acnA (Aconitate hydratase A) in Pseudomonas aeruginosa [Q9I3F5]

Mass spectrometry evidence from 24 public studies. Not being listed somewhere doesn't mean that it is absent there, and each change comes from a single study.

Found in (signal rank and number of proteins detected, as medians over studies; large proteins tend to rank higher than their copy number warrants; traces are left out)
- pellicle biofilm: rank 11 of 1800 (1 study)
- cultured cells: rank 190 of 2500 (18 studies, middle half 73 to 250)
- cultured cells (Pseudomonas aeruginosa with Pseudomonas phage WCHPA-P1): rank 230 of 3400 (1 study)
- cultured cells (Pseudomonas aeruginosa with Pseudomonas phage phiKZ): rank 320 of 3000 (2 studies, 220 to 410)
- cultured cells (Pseudomonas aeruginosa with Achromobacter xylosoxidans): rank 170 of 840 (1 study)
- intracellular in epithelial cells (Pseudomonas aeruginosa with Homo sapiens): rank 1900 of 4200 (1 study)

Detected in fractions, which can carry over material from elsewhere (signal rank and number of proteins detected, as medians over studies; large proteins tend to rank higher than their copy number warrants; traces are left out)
- cultured cells, cell surface: rank 28 of 930 (1 study)
- cultured cells, culture medium: rank 52 of 470 (2 studies, 27 to 76)
- cultured cells, outer membrane: rank 120 of 490 (1 study)
- cultured cells, membranes: rank 390 of 3600 (1 study)
- cultured cells, soluble fraction: rank 620 of 2200 (1 study)

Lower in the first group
- nutrient-replete growth vs 48 h nitrogen starvation [Pseudomonas aeruginosa UCBPP-PA14 cells in MOPS minimal medium]: 6.5× (n=4)